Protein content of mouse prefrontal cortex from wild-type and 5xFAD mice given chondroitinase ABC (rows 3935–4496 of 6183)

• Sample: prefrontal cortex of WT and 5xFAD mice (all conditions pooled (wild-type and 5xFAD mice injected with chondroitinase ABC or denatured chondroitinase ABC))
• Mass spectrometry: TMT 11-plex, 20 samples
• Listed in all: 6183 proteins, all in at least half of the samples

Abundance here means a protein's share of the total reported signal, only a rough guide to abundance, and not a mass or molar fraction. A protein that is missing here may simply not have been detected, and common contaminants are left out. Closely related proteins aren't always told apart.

Sipa1l2: 45 ppm; Slc25a14: 44 ppm; Slirp: 44 ppm; Kcna4: 44 ppm; Rps26: 44 ppm; Jakmip1: 44 ppm; Elapor1: 44 ppm; Wwp2: 44 ppm; Slc2a13: 44 ppm; Msh2: 44 ppm.
Nkiras1: 44 ppm; Gm10320: 44 ppm; Eif2b5: 44 ppm; Tmem43: 44 ppm; Phpt1: 44 ppm; Atp6v0a2: 44 ppm; Rnf40: 44 ppm; Agps: 44 ppm; Nova1: 44 ppm; Gsdme: 44 ppm.
H2-K1: 44 ppm; Cfdp1: 44 ppm; Cast: 44 ppm; Cpsf2: 44 ppm; Lbr: 44 ppm; Maged2: 44 ppm; Mrps7: 44 ppm; Shoc2: 44 ppm; Scg5: 44 ppm; Kndc1: 44 ppm.
Fundc2: 44 ppm; Carhsp1: 44 ppm; Mep: 44 ppm, found in 10 of 20; Mtap: 44 ppm; Wasf2: 44 ppm; Rufy1: 44 ppm; Hmgb2: 44 ppm; Cstf1: 44 ppm; Ptprg: 44 ppm; Cox17: 44 ppm.
B3galt6: 44 ppm; Mrpl11: 44 ppm; Slc16a1: 43 ppm; Anp32b: 43 ppm; Ndufaf3: 43 ppm; Mtmr3: 43 ppm; Prelid3a: 43 ppm; Pdcl: 43 ppm; Timp2: 43 ppm; Spryd7: 43 ppm.
Ccm2: 43 ppm; Asic2: 43 ppm; Enah: 43 ppm; Cpm: 43 ppm; cytb: 43 ppm; Kyat3: 43 ppm; Ppp4r3a: 43 ppm; Bnip3l: 43 ppm; Cpne2: 43 ppm; Gcsh: 43 ppm.
Cds1: 43 ppm; Tmem163: 43 ppm; Bpnt2: 43 ppm; Focad: 43 ppm; Nup62: 43 ppm; Rpl37a: 43 ppm; Rras2: 43 ppm; Yif1b: 43 ppm; Sntb2: 43 ppm; Prpf40b: 43 ppm.
Rdh13: 43 ppm; Cr1l: 43 ppm; Stk11: 43 ppm; Ca14: 43 ppm; Ccdc28a: 43 ppm; Ppp3cc: 43 ppm; Slc22a23: 43 ppm; Vav1: 43 ppm; Lrrc8c: 43 ppm; Slc25a32: 43 ppm.
Ttc39c: 43 ppm; Saraf: 43 ppm; Itga1: 43 ppm; Smpdl3a: 42 ppm; Vldlr: 42 ppm; Lyrm4: 42 ppm; Nubpl: 42 ppm; Lman2l: 42 ppm; Chmp3: 42 ppm; Carmil1: 42 ppm.
Cops7b: 42 ppm; Mob2: 42 ppm; Mta1: 42 ppm; Grm4: 42 ppm; Cbx1: 42 ppm; Ccn3: 42 ppm; Bloc1s1: 42 ppm; Srpk1: 42 ppm; Sco2: 42 ppm; Sec23b: 42 ppm.
Isg15: 42 ppm; Svip: 42 ppm; PIK3R2: 42 ppm; Taok3: 42 ppm; Rps6kc1: 42 ppm; Acp2: 42 ppm; ARHGAP33: 42 ppm; Manba: 42 ppm; Sptlc2: 42 ppm; Gbp3: 42 ppm.
Ostf1: 42 ppm; Xkr4: 42 ppm; Adcy8: 42 ppm; Itpk1: 42 ppm; Angel2: 42 ppm; Igbp1: 42 ppm; Sdhc: 42 ppm; Clns1a: 42 ppm; Ace: 42 ppm; Mindy1: 42 ppm.
Kdsr: 42 ppm; Gramd1a: 42 ppm; Ctcf: 42 ppm; Slitrk3: 42 ppm; Vps9d1: 42 ppm; Fam210a: 42 ppm; Mvd: 42 ppm; Ublcp1: 42 ppm; Camk1g: 42 ppm; Egln1: 42 ppm.
Plcg2: 42 ppm; Alg11: 42 ppm; Gpt2: 42 ppm; Tmem126a: 42 ppm; Rps6ka4: 42 ppm; Nanp: 42 ppm; Strada: 42 ppm; Gosr2: 42 ppm; Agap1: 42 ppm; Igtp: 42 ppm.
B3glct: 42 ppm; Snx16: 41 ppm; Sun2: 41 ppm; Hdac5: 41 ppm; Kyat1: 41 ppm; Gamt: 41 ppm; Rmdn1: 41 ppm; S100a10: 41 ppm; Mrpl45: 41 ppm; Hypk: 41 ppm.
Ppcs: 41 ppm; Abcf3: 41 ppm; Pir: 41 ppm; Fam241b: 41 ppm; H2ax: 41 ppm, found in 10 of 20; Itfg1: 41 ppm; Nemf: 41 ppm; Cdc73: 41 ppm; Naga: 41 ppm; Rps6ka5: 41 ppm.
Ppp1r8: 41 ppm; Cstf2: 41 ppm; Vim: 41 ppm; Ttc9: 41 ppm; Nr2f1: 41 ppm; Rmc1: 41 ppm; Qrsl1: 41 ppm; Zpr1: 41 ppm; Ccdc91: 41 ppm; Emb: 41 ppm.
Ube2f: 41 ppm; Dop1a: 41 ppm; Hmga1: 41 ppm; Ccdc141: 41 ppm; Mtus2: 41 ppm; Btbd11: 41 ppm; Rbmx: 41 ppm; Erap1: 41 ppm; Mturn: 41 ppm; Vps26c: 41 ppm.
Snrpg: 41 ppm; Tpm1: 41 ppm; Acot8: 41 ppm; Cnot7: 40 ppm; Sorcs1: 40 ppm; Hk2: 40 ppm; Pdcd4: 40 ppm; Ttc5: 40 ppm; Mertk: 40 ppm; Bri3bp: 40 ppm.
Casd1: 40 ppm; Znrd2: 40 ppm; Tmub1: 40 ppm; Celf4: 40 ppm; Cdh7: 40 ppm; Rbbp7: 40 ppm; Chkb: 40 ppm; Pi4kb: 40 ppm; Uckl1: 40 ppm; Golga7: 40 ppm.
Gng10: 40 ppm; Fam151b: 40 ppm; Sirpa: 40 ppm; Ptgs1: 40 ppm; Nenf: 40 ppm; Ahsa2: 40 ppm; Fxn: 40 ppm; Rgs10: 40 ppm; Mrps5: 40 ppm; Eif2b2: 40 ppm.
Ssu72: 40 ppm; Pycard: 40 ppm; Rprd2: 40 ppm; Kcnc2: 40 ppm; Lamtor1: 40 ppm; Kcnma1: 40 ppm; Wwc2: 40 ppm; Ctr9: 40 ppm; Serpina1c: 40 ppm; Col6a1: 40 ppm.
Osbpl3: 40 ppm; Ephb6: 40 ppm, found in 10 of 20; Ube2g1: 40 ppm; Slc9a6: 40 ppm; Dzip3: 40 ppm; Rcan1: 40 ppm; Cstf3: 40 ppm; Tmem68: 40 ppm; Memo1: 40 ppm; Rps6ka3: 40 ppm.
Irs2: 40 ppm; Panx2: 40 ppm; Enpp5: 39 ppm; Mfap1b: 39 ppm; Lrfn1: 39 ppm; Tspan14: 39 ppm; Epha7: 39 ppm; Tmcc1: 39 ppm; Zswim8: 39 ppm; Adi1: 39 ppm.
Tmem245: 39 ppm; Myof: 39 ppm; Kcnip2: 39 ppm; Itih4: 39 ppm; Guk1: 39 ppm; Pex11b: 39 ppm; Maged1: 39 ppm; Nudt16: 39 ppm; Scrg1: 39 ppm; Uck1: 39 ppm.
Cacna1i: 39 ppm; Fbxl18: 39 ppm; Sst: 39 ppm; Nolc1: 39 ppm; Ntng2: 39 ppm; Usp39: 39 ppm; Znf598: 39 ppm; Rpl22l1: 39 ppm; Pdap1: 39 ppm; Arrb2: 39 ppm.
Naa10: 39 ppm; Cnpy2: 39 ppm; Wwox: 39 ppm; Rnf31: 39 ppm; Serinc1: 39 ppm; Gng5: 39 ppm; Sec11c: 39 ppm; Oxnad1: 39 ppm; Chga: 39 ppm; Snf8: 39 ppm.
Mrpl27: 39 ppm; Tnfrsf21: 38 ppm; Rufy2: 38 ppm; Paf1: 38 ppm; Nat10: 38 ppm; Gba1: 38 ppm; Pacsin3: 38 ppm; Q9CYS6 (Uncharacterized protein C2orf72 homolog): 38 ppm; Mbd3: 38 ppm; Pdcd11: 38 ppm.
Phkg1: 38 ppm; Dync2i2: 38 ppm; Cnst: 38 ppm; Slc6a7: 38 ppm; Kifc2: 38 ppm; Tango2: 38 ppm; Znf330: 38 ppm; Agpat5: 38 ppm; Rbbp4: 38 ppm; Thnsl2: 38 ppm.
Tspan2: 38 ppm; Olfml3: 38 ppm; Ttc38: 38 ppm; Lsm3: 38 ppm; Plscr3: 38 ppm; Ppp2cb: 38 ppm; Sf3b4: 38 ppm; Ppp4c: 38 ppm; H13: 38 ppm; Tmem143: 38 ppm.
Hax1: 38 ppm; Bpnt1: 38 ppm; Mrpl54: 38 ppm; Rpl22: 38 ppm; Brcc3: 38 ppm; Dcaf8: 38 ppm; Aldh1a2: 38 ppm; Lingo2: 38 ppm; Smpdl3b: 38 ppm; Dock10: 38 ppm.
Ivns1abp: 38 ppm; Rps6ka1: 38 ppm; Napepld: 38 ppm; Pcdhac2: 38 ppm; Tex264: 38 ppm; Cox15: 38 ppm; Bag1: 38 ppm; Cpeb2: 38 ppm; Smg8: 38 ppm; Rapgef1: 38 ppm.
Tbc1d13: 37 ppm; Bola2: 37 ppm; Syngap1: 37 ppm; Rps21: 37 ppm; Ago3: 37 ppm, found in 10 of 20; Ythdf2: 37 ppm; Cdh5: 37 ppm; Chrm3: 37 ppm; Rrp12: 37 ppm; Rtn4r: 37 ppm.
Apip: 37 ppm; Arl2: 37 ppm; Abcb10: 37 ppm; Adam17: 37 ppm; Smad3: 37 ppm; Arhgdib: 37 ppm; Dennd5a: 37 ppm; Lclat1: 37 ppm; Mgrn1: 37 ppm; Akt1s1: 37 ppm.
Pex6: 37 ppm; Cpne3: 37 ppm; Miga1: 37 ppm; Mrps35: 37 ppm; Crppa: 37 ppm; Rcc1: 37 ppm; Trmt10c: 37 ppm; Acot1: 37 ppm; Ascc3: 37 ppm; Mylk: 37 ppm.
Fau: 37 ppm; Chmp1b2: 37 ppm, found in 10 of 20; Kcnj3: 37 ppm; Rsl1d1: 37 ppm; Rpap3: 37 ppm; Rusf1: 37 ppm; Zc3h4: 37 ppm; Ccdc90b: 36 ppm; Tub: 36 ppm; Map2k2: 36 ppm.
Snw1: 36 ppm; Txnl4a: 36 ppm; Otud4: 36 ppm; Tanc1: 36 ppm; Wwc1: 36 ppm; Cars2: 36 ppm; Rtn4rl2: 36 ppm; Inpp5d: 36 ppm; Alg5: 36 ppm; Ube2r2: 36 ppm.
Unk: 36 ppm; Pogz: 36 ppm; Daglb: 36 ppm; Gpr162: 36 ppm; Srsf2: 36 ppm; Gria3: 36 ppm; Jph4: 36 ppm; Cuedc2: 36 ppm; Pex14: 36 ppm; Sf3b5: 36 ppm.
Fndc3a: 36 ppm; Sparc: 36 ppm; Sec61a2: 36 ppm; Ccdc124: 36 ppm; Cab39l: 36 ppm; Prkab1: 36 ppm; Coro6: 36 ppm; Exd2: 36 ppm; Lrrc73: 36 ppm; Pde8b: 36 ppm.
Pltp: 36 ppm; Agap3: 36 ppm; Mrps2: 36 ppm; Ash2l: 36 ppm; Mrpl21: 36 ppm; Dnajc24: 36 ppm; Nop2: 36 ppm; Thg1l: 36 ppm; Col6a2: 36 ppm; Vps37c: 36 ppm.
Htatsf1: 36 ppm; Akap6: 36 ppm; Rbfox3: 36 ppm; Ablim3: 36 ppm; Galnt16: 36 ppm; Pdzd11: 36 ppm; Poglut1: 36 ppm; Snrpe: 36 ppm; Stx18: 36 ppm; Dguok: 36 ppm.
Pxn: 36 ppm; Txndc9: 35 ppm; Commd8: 35 ppm; Pcyt1a: 35 ppm; Slc39a7: 35 ppm; Mrps11: 35 ppm; Abcd2: 35 ppm; Dcaf1: 35 ppm; Pex1: 35 ppm; Eif4e2: 35 ppm.
Pde4dip: 35 ppm; Ift22: 35 ppm; Naprt: 35 ppm; Cdh8: 35 ppm; Shfl: 35 ppm; Pds5b: 35 ppm; Dnaja2: 35 ppm; Sash1: 35 ppm; Epha5: 35 ppm, found in 10 of 20; Adgrg1: 35 ppm.
Anapc5: 35 ppm; Edc3: 35 ppm; Nek9: 35 ppm; Wdr12: 35 ppm; Thoc5: 35 ppm, found in 10 of 20; Slc9a7: 35 ppm; Gm28036: 35 ppm, found in 10 of 20; Ppox: 35 ppm; Nup85: 35 ppm; Rabif: 35 ppm.
Naaa: 35 ppm; Nfat5: 35 ppm; Lamtor5: 35 ppm; Tmed5: 35 ppm; Ptbp3: 35 ppm; Mrps33: 35 ppm; Mrpl32: 35 ppm; Gm44596: 35 ppm; Gstt1: 34 ppm; Cpsf1: 34 ppm.
Mocs3: 34 ppm; Srsf11: 34 ppm; 2310061I04Rik: 34 ppm; Pllp: 34 ppm; Dcun1d2: 34 ppm; Golga5: 34 ppm; Mars2: 34 ppm; Nipal3: 34 ppm; Emc4: 34 ppm; Map4k5: 34 ppm.
Borcs7: 34 ppm; Ifit3b: 34 ppm, found in 10 of 20; Mrpl4: 34 ppm; Elavl2: 34 ppm; Slc25a29: 34 ppm; Smg5: 34 ppm; Fbxl15: 34 ppm; Gspt2: 34 ppm; Thtpa: 34 ppm; Larp7: 34 ppm.
Nup188: 34 ppm; Fut9: 34 ppm; Phf14: 34 ppm; Slc5a3: 34 ppm; Wdyhv1: 34 ppm; Plekha2: 34 ppm; Nhlrc3: 34 ppm; Cdh6: 34 ppm; Dtx3: 34 ppm; Slc39a6: 34 ppm.
Gdap2: 34 ppm; Pex5l: 34 ppm; Pcbp4: 34 ppm; Nosip: 34 ppm; F8a1: 34 ppm; Pnkd: 34 ppm; Kcnip3: 34 ppm; Phactr3: 33 ppm; Ptar1: 33 ppm; Synm: 33 ppm.
Sltm: 33 ppm; Dtnb: 33 ppm; Itpr2: 33 ppm; Rbm22: 33 ppm; Slc25a15: 33 ppm; Mad1l1: 33 ppm; Clcc1: 33 ppm; Mrpl53: 33 ppm; Slc1a1: 33 ppm; Ubxn1: 33 ppm.
H2az2: 33 ppm; Nckap1l: 33 ppm; Aqr: 33 ppm; Rimbp2: 33 ppm; Cdk5r2: 33 ppm; Vezt: 33 ppm, found in 10 of 20; Ssh2: 33 ppm; Arpin: 33 ppm; Tcf25: 33 ppm; Ubxn7: 33 ppm.
Celsr2: 33 ppm; Gmpr2: 33 ppm; Samd4b: 33 ppm; Timm10b: 33 ppm; Pum2: 33 ppm; Nqo1: 33 ppm; Egfr: 33 ppm; P4ha1: 33 ppm, found in 10 of 20; Ttll7: 33 ppm; Nucb2: 33 ppm.
Snrpc: 33 ppm; Rab30: 33 ppm; Tmem120a: 33 ppm; Lrfn2: 33 ppm; Slc25a40: 32 ppm; Rab2b: 32 ppm; Serpinf2: 32 ppm, found in 10 of 20; Zbtb8os: 32 ppm; Zkscan16: 32 ppm; Ppp1r14b: 32 ppm.
Mief1: 32 ppm; Dnajc30: 32 ppm; Rit2: 32 ppm; Serpinb8: 32 ppm; Ifit3: 32 ppm, found in 10 of 20; Cldn10: 32 ppm; Lpp: 32 ppm; Myl12a: 32 ppm; Polr3a: 32 ppm; Igfbp5: 32 ppm.
Inpp5e: 32 ppm; Arxes2: 32 ppm; Stmn2: 32 ppm; Actl6a: 32 ppm; Ppp1r16b: 32 ppm; Surf1: 32 ppm; Eif2d: 32 ppm; Nyap1: 32 ppm; Eogt: 32 ppm; Gbp7: 32 ppm.
Coa5: 32 ppm; Marcksl1: 32 ppm; Prrt1: 32 ppm; Ptprm: 32 ppm; Ift81: 32 ppm; Mid1ip1: 32 ppm; Syne2: 32 ppm; Gmppa: 32 ppm; Ca8: 32 ppm; Zc3h14: 32 ppm.
Cd151: 32 ppm; Ano10: 32 ppm.